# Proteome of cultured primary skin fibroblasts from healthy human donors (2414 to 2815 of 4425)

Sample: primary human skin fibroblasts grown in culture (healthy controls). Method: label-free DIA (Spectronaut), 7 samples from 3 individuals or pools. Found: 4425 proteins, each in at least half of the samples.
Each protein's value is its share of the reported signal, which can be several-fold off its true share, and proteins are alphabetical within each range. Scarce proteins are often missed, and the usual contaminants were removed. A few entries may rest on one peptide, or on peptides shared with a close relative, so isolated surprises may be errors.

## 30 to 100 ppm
gene	protein
AAK1	AP2-associated protein kinase 1
AARSD1	Alanyl-tRNA editing protein Aarsd1
AASDHPPT	L-aminoadipate-semialdehyde dehydrogenase-phosphopantetheinyl transferase
ABCC1	Multidrug resistance-associated protein 1
ABCF3	ATP-binding cassette sub-family F member 3
ABHD12	Lysophosphatidylserine lipase ABHD12
ACTR1B	Beta-centractin
ADPGK	ADP-dependent glucokinase
ALAD	Delta-aminolevulinic acid dehydratase
ALDH1B1	Aldehyde dehydrogenase X, mitochondrial
ALDH6A1	Methylmalonate-semialdehyde/malonate-semialdehyde dehydrogenase [acylating], mitochondrial
ANKLE2	Ankyrin repeat and LEM domain-containing protein 2
APOBEC3C	DNA dC->dU-editing enzyme APOBEC-3C
APOL2	Apolipoprotein L2
APOO	MICOS complex subunit MIC26
APOOL	MICOS complex subunit MIC27
APPL1	DCC-interacting protein 13-alpha
ARAP1	Arf-GAP with Rho-GAP domain, ANK repeat and PH domain-containing protein 1
ARIH1	E3 ubiquitin-protein ligase ARIH1
ASMTL	Probable bifunctional dTTP/UTP pyrophosphatase/methyltransferase protein
ATAD3B	ATPase family AAA domain-containing protein 3B
ATG7	Ubiquitin-like modifier-activating enzyme ATG7
ATP6V0A1	V-type proton ATPase 116 kDa subunit a 1
ATXN2	Ataxin-2
AUP1	Lipid droplet-regulating VLDL assembly factor AUP1
BAG6	Large proline-rich protein BAG6
BCAS2	Pre-mRNA-splicing factor SPF27
BCKDHA	2-oxoisovalerate dehydrogenase subunit alpha, mitochondrial
BET1L	BET1-like protein
C1GALT1	Glycoprotein-N-acetylgalactosamine 3-beta-galactosyltransferase 1
C3	Complement C3
CARS2	Probable cysteine--tRNA ligase, mitochondrial
CAV2	Caveolin-2
CCDC22	Coiled-coil domain-containing protein 22
CCS	Copper chaperone for superoxide dismutase
CDC42EP1	Cdc42 effector protein 1
CHID1	Chitinase domain-containing protein 1
CLPTM1L	Lipid scramblase CLPTM1L
CLPX	ATP-dependent clpX-like chaperone, mitochondrial
CLUH	Clustered mitochondria protein homolog
CMAS	N-acylneuraminate cytidylyltransferase
CMTM6	CKLF-like MARVEL transmembrane domain-containing protein 6
CNTNAP1	Contactin-associated protein 1
COA3	Cytochrome c oxidase assembly factor 3 homolog, mitochondrial
COMMD7	COMM domain-containing protein 7
COPS4	COP9 signalosome complex subunit 4
COX7A2L	Cytochrome c oxidase subunit 7A2-like, mitochondrial
CPSF3	Cleavage and polyadenylation specificity factor subunit 3
CRKL	Crk-like protein
CTBP2	C-terminal-binding protein 2
CTNNBL1	Beta-catenin-like protein 1
CUL1	Cullin-1
CYRIB	CYFIP-related Rac1 interactor B
DAP3	Small ribosomal subunit protein mS29
DCK	Deoxycytidine kinase
DCXR	L-xylulose reductase
DDX18	ATP-dependent RNA helicase DDX18
DDX39A	ATP-dependent RNA helicase DDX39A
DDX3Y	ATP-dependent RNA helicase DDX3Y
DDX56	Probable ATP-dependent RNA helicase DDX56
DFFA	DNA fragmentation factor subunit alpha
DHX29	ATP-dependent RNA helicase DHX29
DIAPH1	Protein diaphanous homolog 1
DIDO1	Death-inducer obliterator 1
DNAJB4	DnaJ homolog subfamily B member 4
DNAJC11	DnaJ homolog subfamily C member 11
DNAJC13	DnaJ homolog subfamily C member 13
DNAJC19	Mitochondrial import inner membrane translocase subunit TIM14
DNAJC7	DnaJ homolog subfamily C member 7
DNM1	Dynamin-1
DNMT1	DNA (cytosine-5)-methyltransferase 1
DPM3	Dolichol-phosphate mannosyltransferase subunit 3
DPT	Dermatopontin
EDC4	Enhancer of mRNA-decapping protein 4
EEFSEC	Selenocysteine-specific elongation factor
EHD3	EH domain-containing protein 3
EIF2B1	Translation initiation factor eIF2B subunit alpha
ELMO2	Engulfment and cell motility protein 2
EMILIN2	EMILIN-2
EML2	Echinoderm microtubule-associated protein-like 2
ENDOG	Endonuclease G, mitochondrial
ENOPH1	Enolase-phosphatase E1
ENY2	Transcription and mRNA export factor ENY2
ETFA	Electron transfer flavoprotein subunit alpha, mitochondrial
EVI5L	EVI5-like protein
EXOC1	Exocyst complex component 1
EXOC5	Exocyst complex component 5
EXOC7	Exocyst complex component 7
EXOSC9	Exosome complex component RRP45
EZH1	Histone-lysine N-methyltransferase EZH1
FABP3	Fatty acid-binding protein, heart
FBLN5	Fibulin-5
FKBP2	Peptidyl-prolyl cis-trans isomerase FKBP2
FLRT2	Leucine-rich repeat transmembrane protein FLRT2
FOXK1	Forkhead box protein K1
FTSJ3	pre-rRNA 2'-O-ribose RNA methyltransferase FTSJ3
GAS6	Growth arrest-specific protein 6
GCLC	Glutamate--cysteine ligase catalytic subunit
GGCT	Gamma-glutamylcyclotransferase
GGCX	Vitamin K-dependent gamma-carboxylase
GJA1	Gap junction alpha-1 protein
GLT8D2	Glycosyltransferase 8 domain-containing protein 2
GLTP	Glycolipid transfer protein
GRWD1	Glutamate-rich WD repeat-containing protein 1
GSPT2	Eukaryotic peptide chain release factor GTP-binding subunit ERF3B
GTF2F2	General transcription factor IIF subunit 2
HABP4	Intracellular hyaluronan-binding protein 4
HDAC1	Histone deacetylase 1
HMGN1	Non-histone chromosomal protein HMG-14
HMOX2	Heme oxygenase 2
HSPA14	Heat shock 70 kDa protein 14
IDUA	Alpha-L-iduronidase
IGBP1	Immunoglobulin-binding protein 1
ILVBL	2-hydroxyacyl-CoA lyase 2
INF2	Inverted formin-2
JCAD	Junctional cadherin 5-associated protein
KHDRBS3	KH domain-containing, RNA-binding, signal transduction-associated protein 3
KIAA2013	Uncharacterized protein KIAA2013
LACTB	Serine beta-lactamase-like protein LACTB, mitochondrial
LEMD3	Inner nuclear membrane protein Man1
LHPP	Phospholysine phosphohistidine inorganic pyrophosphate phosphatase
LPAR1	Lysophosphatidic acid receptor 1
LRRC57	Leucine-rich repeat-containing protein 57
LTBP2	Latent-transforming growth factor beta-binding protein 2
LYPLA2	Acyl-protein thioesterase 2
MAGOH	Protein mago nashi homolog
MAN1B1	Endoplasmic reticulum mannosyl-oligosaccharide 1,2-alpha-mannosidase
MAPK14	Mitogen-activated protein kinase 14
MCCC2	Methylcrotonoyl-CoA carboxylase beta chain, mitochondrial
MCM4	DNA replication licensing factor MCM4
MIA3	Transport and Golgi organization protein 1 homolog
MICOS13	MICOS complex subunit MIC13
MPST	3-mercaptopyruvate sulfurtransferase
MRI1	Methylthioribose-1-phosphate isomerase
MRPL1	Large ribosomal subunit protein uL1m
MRPL11	Large ribosomal subunit protein uL11m
MRPL2	Large ribosomal subunit protein uL2m
MRPL38	Large ribosomal subunit protein mL38
MRPL43	Large ribosomal subunit protein mL43
MRPL50	Large ribosomal subunit protein mL50
MRPS25	Small ribosomal subunit protein mS25
MRPS34	Small ribosomal subunit protein mS34
MSL1	Male-specific lethal 1 homolog
MSRA	Mitochondrial peptide methionine sulfoxide reductase
MTX1	Metaxin-1
MYO6	Unconventional myosin-VI
NAT10	RNA cytidine acetyltransferase
NAT14	Probable N-acetyltransferase 14
NDUFAF3	NADH dehydrogenase [ubiquinone] 1 alpha subcomplex assembly factor 3
NEGR1	Neuronal growth regulator 1
NFIC	Nuclear factor 1 C-type
NFU1	NFU1 iron-sulfur cluster scaffold homolog, mitochondrial
NHERF2	Na(+)/H(+) exchange regulatory cofactor NHE-RF2
NMD3	60S ribosomal export protein NMD3
NOB1	RNA-binding protein NOB1
NOTCH2	Neurogenic locus notch homolog protein 2
NPC1	NPC intracellular cholesterol transporter 1
NT5C	5'(3')-deoxyribonucleotidase, cytosolic type
NTAN1	Protein N-terminal asparagine amidohydrolase
NUDT3	Diphosphoinositol polyphosphate phosphohydrolase 1
NUMB	Protein numb homolog
NUP155	Nuclear pore complex protein Nup155
NUP35	Nucleoporin NUP35
NXN	Nucleoredoxin
ODR4	Protein odr-4 homolog
OPTN	Optineurin
OSBPL8	Oxysterol-binding protein-related protein 8
PALS2	Protein PALS2
PAXX	Protein PAXX
PCCA	Propionyl-CoA carboxylase alpha chain, mitochondrial
PEAK1	Inactive tyrosine-protein kinase PEAK1
PEX14	Peroxisomal membrane protein PEX14
PFKL	ATP-dependent 6-phosphofructokinase, liver type
PIGK	GPI-anchor transamidase
PIGS	GPI-anchor transamidase component PIGS
PIGT	GPI-anchor transamidase component PIGT
PIN4	Peptidyl-prolyl cis-trans isomerase NIMA-interacting 4
POLR2A	DNA-directed RNA polymerase II subunit RPB1
POLR2C	DNA-directed RNA polymerase II subunit RPB3
PPIE	Peptidyl-prolyl cis-trans isomerase E
PPIG	Peptidyl-prolyl cis-trans isomerase G
PPIH	Peptidyl-prolyl cis-trans isomerase H
PPP3CA	Protein phosphatase 3 catalytic subunit alpha
PPP4R1	Serine/threonine-protein phosphatase 4 regulatory subunit 1
PRPF38A	Pre-mRNA-splicing factor 38A
PRPF4	U4/U6 small nuclear ribonucleoprotein Prp4
PSIP1	PC4 and SFRS1-interacting protein
PSMG2	Proteasome assembly chaperone 2
PTGR3	Prostaglandin reductase 3
PTPN11	Tyrosine-protein phosphatase non-receptor type 11
PYGL	Glycogen phosphorylase, liver form
Q6ZSR9	Uncharacterized protein FLJ45252
RAB12	Ras-related protein Rab-12
RAB27A	Ras-related protein Rab-27A
RAB34	Ras-related protein Rab-34
RAB35	Ras-related protein Rab-35
RAB4B	Ras-related protein Rab-4B
RABL6	Rab-like protein 6
RAD50	DNA repair protein RAD50
RAE1	mRNA export factor RAE1
RAPH1	Ras-associated and pleckstrin homology domains-containing protein 1
RBMS2	RNA-binding motif, single-stranded-interacting protein 2
RBPMS	RNA-binding protein with multiple splicing
RFC5	Replication factor C subunit 5
RHOT1	Mitochondrial Rho GTPase 1
RIN1	Ras and Rab interactor 1
RIPK1	Receptor-interacting serine/threonine-protein kinase 1
RNASEH2A	Ribonuclease H2 subunit A
RPL7L1	Ribosomal protein uL30-like
RPTOR	Regulatory-associated protein of mTOR
RRM1	Ribonucleoside-diphosphate reductase large subunit
RWDD4	RWD domain-containing protein 4
SART1	U4/U6.U5 tri-snRNP-associated protein 1
SCRIB	Protein scribble homolog
SDF2L1	Stromal cell-derived factor 2-like protein 1
SEMA3C	Semaphorin-3C
SEPTIN10	Septin-10
SEPTIN8	Septin-8
SGCG	Gamma-sarcoglycan
SGPL1	Sphingosine-1-phosphate lyase 1
SHFL	Shiftless antiviral inhibitor of ribosomal frameshifting protein
SKIC8	Superkiller complex protein 8
SLC12A2	Solute carrier family 12 member 2
SLC15A4	Solute carrier family 15 member 4
SLC16A1	Monocarboxylate transporter 1
SLC25A10	Mitochondrial dicarboxylate carrier
SLC25A22	Mitochondrial glutamate carrier 1
SLC35F6	Solute carrier family 35 member F6
SMU1	WD40 repeat-containing protein SMU1
SNX27	Sorting nexin-27
SOAT1	Sterol O-acyltransferase 1
SPG21	Maspardin
SPTLC2	Serine palmitoyltransferase 2
SRA1	Steroid receptor RNA activator 1
SRRM2	Serine/arginine repetitive matrix protein 2
STARD3NL	STARD3 N-terminal-like protein
STAT3	Signal transducer and activator of transcription 3
SUMF1	Formylglycine-generating enzyme
TAP1	Antigen peptide transporter 1
TBC1D20	TBC1 domain family member 20
TBC1D5	TBC1 domain family member 5
TBC1D9B	TBC1 domain family member 9B
TDRD5	Tudor domain-containing protein 5
THOC3	THO complex subunit 3
TIGAR	Fructose-2,6-bisphosphatase TIGAR
TIMM50	Mitochondrial import inner membrane translocase subunit TIM50
TMEM192	Transmembrane protein 192
TMEM47	Transmembrane protein 47
TMEM65	Transmembrane protein 65
TMX2	Thioredoxin-related transmembrane protein 2
TNS3	Tensin-3
TOMM6	Mitochondrial import receptor subunit TOM6 homolog
TPMT	Thiopurine S-methyltransferase
TRMT10C	tRNA methyltransferase 10 homolog C
TSNAX	Translin-associated protein X
TSSC4	U5 small nuclear ribonucleoprotein TSSC4
TTYH3	Protein tweety homolog 3
TYK2	Non-receptor tyrosine-protein kinase TYK2
UBA3	NEDD8-activating enzyme E1 catalytic subunit
UBE2H	Ubiquitin-conjugating enzyme E2 H
UBE3A	Ubiquitin-protein ligase E3A
UMPS	Uridine 5'-monophosphate synthase
UQCRFS1	Cytochrome b-c1 complex subunit Rieske, mitochondrial
VPS53	Vacuolar protein sorting-associated protein 53 homolog
VTI1B	Vesicle transport through interaction with t-SNAREs homolog 1B
WASHC4	WASH complex subunit 4
WDR26	WD repeat-containing protein 26
WDR5	WD repeat-containing protein 5
WFS1	Wolframin
XRCC1	DNA repair protein XRCC1
YME1L1	ATP-dependent zinc metalloprotease YME1L1
YTHDF2	YTH domain-containing family protein 2
ZNF326	DBIRD complex subunit ZNF326

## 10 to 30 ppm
gene	name
ACADS	Short-chain specific acyl-CoA dehydrogenase, mitochondrial
ADAM9	Disintegrin and metalloproteinase domain-containing protein 9
ADAR	Double-stranded RNA-specific adenosine deaminase
AGL	Glycogen debranching enzyme
AKR1C3	Aldo-keto reductase family 1 member C3
ALDH3B1	Aldehyde dehydrogenase family 3 member B1
ANTXR1	Anthrax toxin receptor 1
APBB1IP	Amyloid beta A4 precursor protein-binding family B member 1-interacting protein
ARHGAP35	Rho GTPase-activating protein 35
ATG5	Autophagy protein 5
ATP9A	Probable phospholipid-transporting ATPase IIA
AXL	Tyrosine-protein kinase receptor UFO
C11orf54	Ester hydrolase C11orf54
CASK	Peripheral plasma membrane protein CASK
CBL	E3 ubiquitin-protein ligase CBL
CD2AP	CD2-associated protein
CDC42EP3	Cdc42 effector protein 3
CIAPIN1	Anamorsin
CLCN7	H(+)/Cl(-) exchange transporter 7
CLU	Clusterin
CUL2	Cullin-2
DDX54	ATP-dependent RNA helicase DDX54
DIS3	Exosome complex exonuclease RRP44
DIS3L2	DIS3-like exonuclease 2
ELN	Elastin
EOGT	EGF domain-specific O-linked N-acetylglucosamine transferase
ERLEC1	Endoplasmic reticulum lectin 1
EXOC3	Exocyst complex component 3
EXOC6B	Exocyst complex component 6B
FAM114A2	Protein FAM114A2
FAM50A	Protein FAM50A
FNTB	Protein farnesyltransferase subunit beta
FTO	Alpha-ketoglutarate-dependent dioxygenase FTO
FUNDC2	FUN14 domain-containing protein 2
G3BP2	Ras GTPase-activating protein-binding protein 2
GADD45GIP1	Large ribosomal subunit protein mL64
GAK	Cyclin-G-associated kinase
GIT1	ARF GTPase-activating protein GIT1
GLYR1	Cytokine-like nuclear factor N-PAC
GMDS	GDP-mannose 4,6 dehydratase
GNE	Bifunctional UDP-N-acetylglucosamine 2-epimerase/N-acetylmannosamine kinase
GOLGA5	Golgin subfamily A member 5
GOLM1	Golgi membrane protein 1
GPC6	Glypican-6
GRN	Progranulin
GTF2F1	General transcription factor IIF subunit 1
GTPBP1	GTP-binding protein 1
HECTD1	E3 ubiquitin-protein ligase HECTD1
HINT2	Adenosine 5'-monophosphoramidase HINT2
KGD4	Alpha-ketoglutarate dehydrogenase component 4
KPNA4	Importin subunit alpha-3
LAGE3	EKC/KEOPS complex subunit LAGE3
LUZP1	Leucine zipper protein 1
M6PR	Cation-dependent mannose-6-phosphate receptor
MAN2B1	Lysosomal alpha-mannosidase
MAP1LC3A	Microtubule-associated protein 1 light chain 3 alpha
MAP7D1	MAP7 domain-containing protein 1
MPZL1	Myelin protein zero-like protein 1
MRPL16	Large ribosomal subunit protein uL16m
MRPL48	Large ribosomal subunit protein mL48
MRPS18A	Large ribosomal subunit protein mL66
MRPS18B	Small ribosomal subunit protein mS40
MRPS31	Small ribosomal subunit protein mS31
MRPS7	Small ribosomal subunit protein uS7m
MSMO1	Methylsterol monooxygenase 1
MTAP	S-methyl-5'-thioadenosine phosphorylase
NAA25	N-alpha-acetyltransferase 25, NatB auxiliary subunit
NDUFB6	NADH dehydrogenase [ubiquinone] 1 beta subcomplex subunit 6
NELFA	Negative elongation factor A
NT5DC2	5'-nucleotidase domain-containing protein 2
NTMT1	N-terminal Xaa-Pro-Lys N-methyltransferase 1
NUP214	Nuclear pore complex protein Nup214
NUP85	Nuclear pore complex protein Nup85
OGA	Protein O-GlcNAcase
OXA1L	Mitochondrial inner membrane protein OXA1L
PDXK	Pyridoxal kinase
PEX16	Peroxisomal membrane protein PEX16
PITHD1	PITH domain-containing protein 1
PKD2	Polycystin-2
PLAUR	Urokinase plasminogen activator surface receptor
POLD2	DNA polymerase delta subunit 2
POLR1C	DNA-directed RNA polymerases I and III subunit RPAC1
POLR2H	DNA-directed RNA polymerases I, II, and III subunit RPABC3
PPID	Peptidyl-prolyl cis-trans isomerase D
PPIL4	Peptidyl-prolyl cis-trans isomerase-like 4
PPP2R5E	Serine/threonine-protein phosphatase 2A 56 kDa regulatory subunit epsilon isoform
PRKACB	cAMP-dependent protein kinase catalytic subunit beta
PRPF31	U4/U6 small nuclear ribonucleoprotein Prp31
PTGR1	Prostaglandin reductase 1
PTRH2	Peptidyl-tRNA hydrolase 2, mitochondrial
PXDN	Peroxidasin homolog
QNG1	Queuosine 5'-phosphate N-glycosylase/hydrolase
QSOX1	Sulfhydryl oxidase 1
RAB9A	Ras-related protein Rab-9A
RAMAC	RNA guanine-N7 methyltransferase activating subunit
RBM10	RNA-binding protein 10
RETSAT	All-trans-retinol 13,14-reductase
RFC2	Replication factor C subunit 2
RHOT2	Mitochondrial Rho GTPase 2
RIOX1	Ribosomal oxygenase 1
SASH1	SAM and SH3 domain-containing protein 1
SDAD1	Protein SDA1 homolog
SEPHS1	Selenide, water dikinase 1
SH3GLB2	Endophilin-B2
SLAIN2	SLAIN motif-containing protein 2
SLC25A13	Electrogenic aspartate/glutamate antiporter SLC25A13, mitochondrial
SLC27A1	Long-chain fatty acid transport protein 1
SLC39A14	Metal cation symporter ZIP14
SNAPIN	SNARE-associated protein Snapin
SNX18	Sorting nexin-18
STIM1	Stromal interaction molecule 1
STX5	Syntaxin-5
SYAP1	Synapse-associated protein 1
SYNPO2	Synaptopodin-2
TCF25	Ribosome quality control complex subunit TCF25
TGOLN2	Trans-Golgi network integral membrane protein 2
TIMM10	Mitochondrial import inner membrane translocase subunit Tim10
TIPRL	TIP41-like protein
TM9SF1	Transmembrane 9 superfamily member 1
TMEM179B	Transmembrane protein 179B
TMEM87A	Transmembrane protein 87A
TRAPPC2L	Trafficking protein particle complex subunit 2-like protein
TTC9C	Tetratricopeptide repeat protein 9C
TWSG1	Twisted gastrulation protein homolog 1
TXNDC9	Thioredoxin domain-containing protein 9
TYMP	Thymidine phosphorylase
UBQLN1	Ubiquilin-1
YTHDF3	YTH domain-containing family protein 3
ZFYVE19	Abscission/NoCut checkpoint regulator